**Slc7a11 – Cystine/glutamate transporter in Mus musculus**

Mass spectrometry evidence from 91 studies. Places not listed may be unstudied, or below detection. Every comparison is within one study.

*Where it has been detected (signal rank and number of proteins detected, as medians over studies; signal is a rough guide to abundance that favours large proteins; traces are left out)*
- KPK cells	no. 890 of 3700 (1 study)
- astrocytes	no. 1600 of 6200 (1 study)
- cancer-associated fibroblasts	no. 1800 of 5500 (1 study)
- thalamus	no. 2700 of 8800 (1 study)
- hypothalamus	no. 2400 of 6700 (4 studies, 1400 to 2800)
- alveolar macrophages	no. 1900 of 4000 (1 study)
- LM3 cells	no. 2300 of 5800 (1 study)
- MH22a cells	no. 2400 of 6300 (1 study)
- circle of Willis	no. 2000 of 4000 (1 study)
- reprogrammed hepatocytes	no. 2100 of 3800 (1 study)
- late 2-cell embryo	no. 2500 of 5200 (2 studies, 2500 to 2600)
- brain	no. 2900 of 6600 (19 studies, middle half 2300 to 4000)
- prefrontal cortex	no. 2800 of 6200 (1 study)
- cerebral cortex	no. 3100 of 7100 (4 studies, 2600 to 5000)
- hippocampus	no. 2800 of 5400 (16 studies, middle half 2200 to 3300)
- Hepa 1-6 cells	no. 3000 of 6100 (2 studies, 840 to 5100)
- cortex	no. 3300 of 6700 (1 study)
- late 1-cell embryo	no. 3100 of 5200 (2 studies, 3000 to 3200)
- cultured microglia	no. 3600 of 7000 (1 study)
- corpus callosum	no. 2900 of 4500 (1 study)
- spinal cord macrophages	no. 4300 of 8400 (1 study)
- hippocampal neurons	no. 4200 of 8000 (1 study)
- striatum	no. 3800 of 5700 (3 studies, 3200 to 4400)
- forebrain	no. 4400 of 7600 (1 study)
- pancreas	no. 4900 of 7900 (1 study)
- spinal cord stem cell cultures	no. 4900 of 7700 (1 study)
- brain endothelial cells	no. 4900 of 7200 (1 study)
- pancreatic cancer cells	no. 4900 of 7100 (1 study)
- IMG microglial cells	no. 5000 of 7300 (1 study)
- hepatoma cells	no. 5900 of 8600 (1 study)

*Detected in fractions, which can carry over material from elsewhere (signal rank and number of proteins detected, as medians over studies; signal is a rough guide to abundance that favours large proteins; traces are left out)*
- M1 myeloid leukemia cells, cell surface	no. 270 of 990 (1 study)
- B16-F1 cells, extracellular vesicles	no. 350 of 1500 (1 study)
- brain, extracellular vesicles	no. 1100 of 3700 (1 study)

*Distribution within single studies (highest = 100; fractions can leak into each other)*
- brain 100, liver 14, kidney 9

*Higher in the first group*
- membrane fraction of bone marrow cells from INR leukemic mice cultured ex vivo; methyl beta-cyclodextrin (24 h) vs vehicle: 3× (n=3)
- membrane fraction of bone marrow cells from INR leukemic mice co-cultured with bone marrow endothelial cells; Compound 27 Elovl1 inhibitor (7 days) vs vehicle: 3.4× (n=3)
- brain of C57BL/6J mice; 4 weeks vs 1 week of age: 2.4× (n=9)
- cultured Kras-driven mouse cancer cells (PMXS vector control line); 24 h starvation vs untreated: 1.5× (n=3)
- mouse EPP2 pancreatic cancer cells with doxycycline-induced Cas9; Elp3 knockout vs control, both DMSO: 3× (n=5)
- mouse EPP2 pancreatic cancer cells with doxycycline-induced Cas9; Elp3 knockout vs control, both with 50 nM rapamycin: 3.9× (n=5)
- mouse Hepa1-6 hepatoma cells; 6-AN/Cys@ZIF-8 (24 h) vs untreated: 4× (n=4)
- immortalized adult-derived mouse microglial (IMG) cells; Kdm5b knockout pool vs wild type: 2.7× (n=3)
- immortalized adult-derived mouse microglial (IMG) cells; LPS (24 h) vs untreated, in wild type cells: 9.2× (n=3)
- immortalized adult-derived mouse microglial (IMG) cells; LPS (24 h) vs untreated, in Kdm5b knockout cells: 5.5× (n=3)
- immortalized mouse macrophages (wild type); LPS (24 h) vs untreated: quantified only in WT LPS 24 h (n=3)
- immortalized mouse macrophages with CRISPR MARCKS knockout; LPS (24 h) vs untreated, in MARCKS knockout cells: quantified only in KO LPS 24 h (n=3)
- Slc33a1 knockout KPK mouse lung cancer cells; Slc33a1 knockout with empty vector vs Slc33a1 cDNA add-back: 1.6× (n=3)
- quiescent primary lung fibroblasts from mice, grown to confluence in culture; 32 °C vs 37 °C, both in 350 mOsm/l medium: 1.6× (n=2)
- back skin of adult mice; imiquimod with vehicle gel vs vehicle gel only: 6.3× (n=6)
- synaptic membrane fraction from striatum of mice; glutamatergic neuron-specific Fbxo7 knockout vs wild type: 1.8× (n=3)

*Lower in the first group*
- mouse oocytes and preimplantation embryos; 8-cell embryo vs 4-cell embryo: 1.6× (n=3)
- 20,000×g organelle pellet of bone marrow-derived macrophages from mice; Spg11 knockout vs wild type, both after LPS priming and intracellular LPS: 1.9× (n=4)
- mouse EPP2 pancreatic cancer cells with doxycycline-induced Cas9; 50 nM rapamycin (40 h) vs DMSO in Elp3 knockout cells: 1.5× (n=5)
- primary hepatocytes isolated from mouse liver, cultured; Lrrc58 siRNA B vs scramble siRNA: 1.9× (n=5)
- mouse MBEC4 brain microvascular endothelial cells; GCN2iB vs DMSO, in normal arginine medium: 1.9× (n=3)
- back skin of adult mice; zileuton vs vehicle gel, both with imiquimod: 2.9× (n=6)
- back skin of adult mice; cligosiban vs vehicle gel, both with imiquimod: 3.2× (n=6)
- back skin of adult mice; anti-IL-17RA antibody vs vehicle gel, both with imiquimod: 2.8× (n=6)

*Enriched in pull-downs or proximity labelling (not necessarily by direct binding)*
- streptavidin pull-downs of biotinylated proteins from isolated cortical blood vessels of adult mice with astrocyte-specific AAV expression; astrocyte TurboID endfoot pull-down vs tdTomato control pull-down, both PBS-injected: quantified only in TurboID PBS (n=3)
- streptavidin pull-downs of biotinylated proteins from isolated cortical blood vessels of adult mice with astrocyte-specific AAV expression; astrocyte TurboID endfoot pull-down vs tdTomato control pull-down, both LPS-injected: quantified only in TurboID LPS (n=3)
- anti-FLAG pull-downs from Atg7 knockout mouse embryonic fibroblasts; ATG7(2) pull-down vs empty vector pull-down: quantified only in ATG7(2) bait (n=3)

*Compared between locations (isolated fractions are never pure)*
- Mus musculus; brain capillary fraction vs whole brain lysate: 3.7× higher (n=4)
- Mus musculus; dorsal spinal cord vs dorsal root ganglia: quantified only in Spinal cord (n=6)
- Mus musculus; kidney vs brain: 11× lower (n=2)
- Mus musculus; liver vs brain: 7.4× lower (n=2)

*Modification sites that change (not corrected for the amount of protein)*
- S11 phosphorylation (Q9WTR6): ULK1/ULK2 double knockout mouse embryonic fibroblasts; HBSS starvation (1 h) vs fed DMEM, in ULK1-re-expressing cells: 4.1× higher (n=5)
- S11 phosphorylation (Q9WTR6): cultured hippocampal neurons from mouse embryos (DIV21); high KCl (56 mM, 5 min) vs low KCl (5.6 mM, 5 min): 2.9× higher (n=4)
- S21 phosphorylation (Q9WTR6): ULK1/ULK2 double knockout mouse embryonic fibroblasts; HBSS starvation (1 h) vs fed DMEM, in ULK1-re-expressing cells: 4.8× higher (n=5)
- S26 phosphorylation (Q9WTR6): mouse Ba/F3 cells expressing FLT3-ITD with the insertion in the juxtamembrane domain; quizartinib (24 h) vs untreated: 1.9× lower (n=4)
- S26 phosphorylation (Q9WTR6): ULK1/ULK2 double knockout mouse embryonic fibroblasts; HBSS starvation (1 h) vs fed DMEM, in ULK1-re-expressing cells: 3.1× higher (n=5)
- S26 phosphorylation (Q9WTR6): hippocampus of adult male C57BL/6N mice; pilocarpine-induced status epilepticus vs mock treatment, both 4 h after, diazepam given to both: 1.4× higher (n=4)
- S26 phosphorylation (Q9WTR6): hippocampus of adult male C57BL/6N mice; pilocarpine-induced status epilepticus vs mock treatment, both 24 h after, diazepam given to both: 1.5× higher (n=4)
- Y15 phosphotyrosine (Q9WTR6): mouse NMuMG mammary epithelial cells stably expressing the indicated construct; Fgfr2 lacking exon 18 vs full-length Fgfr2: 2.2× higher (n=3)